## Fam20c (FAM20C) in Rattus norvegicus [B1WBN7]

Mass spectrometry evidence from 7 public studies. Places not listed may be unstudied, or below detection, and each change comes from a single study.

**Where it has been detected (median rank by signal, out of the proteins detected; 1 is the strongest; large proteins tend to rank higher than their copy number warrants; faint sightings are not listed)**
  INS-1E cells	#860 of 10000 (1 study)
  cerebrospinal fluid	#360 of 990 (1 study)
  urine	#880 of 1900 (1 study)
  neurointermediate lobe of pituitary	#4100 of 7400 (2 studies, 4000 to 4300)

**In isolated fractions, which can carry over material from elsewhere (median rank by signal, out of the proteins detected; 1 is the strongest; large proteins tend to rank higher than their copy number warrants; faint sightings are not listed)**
  INS-1E cells, membranes	#550 of 9300 (1 study)
  INS-1E cells, nucleus	#580 of 9300 (1 study)
  L6 myoblasts, membranes	#1600 of 6200 (1 study)

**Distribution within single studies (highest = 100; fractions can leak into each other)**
  fractions of INS-1E cells: nucleus 100, membranes 64, whole 38, cytoplasm 5

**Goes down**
  thapsigargin 200 nM (16 h) vs untreated [rat INS-1E insulinoma cells]: 1.9x (n=2)
  thapsigargin 200 nM (24 h) vs untreated [rat INS-1E insulinoma cells]: 2x (n=2)

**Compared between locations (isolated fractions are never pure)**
  cytoplasm vs total lysate [Rattus norvegicus INS-1E cells]: 10x lower (n=3)
  nucleus vs total lysate [Rattus norvegicus INS-1E cells]: 2.4x higher (n=3)